# MGC94207, similar to RIKEN cDNA C030006K11, Rattus norvegicus

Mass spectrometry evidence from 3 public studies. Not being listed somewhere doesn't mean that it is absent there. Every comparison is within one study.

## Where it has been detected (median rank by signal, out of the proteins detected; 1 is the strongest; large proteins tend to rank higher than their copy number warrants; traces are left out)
- right ventricle	no. 1000 of 5300 (1 study)
- left ventricle	no. 1100 of 5400 (1 study)
- left atrium	no. 1500 of 5600 (1 study)
- right atrium	no. 1600 of 5700 (1 study)
- neurointermediate lobe of pituitary	no. 5400 of 7800 (1 study)

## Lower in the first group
- Tbx18 transduction vs GFP transduction, in neonatal rat ventricular myocytes in culture: 1.3-fold (n=5)

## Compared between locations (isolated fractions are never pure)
- left atrium vs left ventricle, in heart tissue of rats: 1.7-fold lower (n=3)
- right atrium vs right ventricle, in heart tissue of rats: 1.9-fold lower (n=3)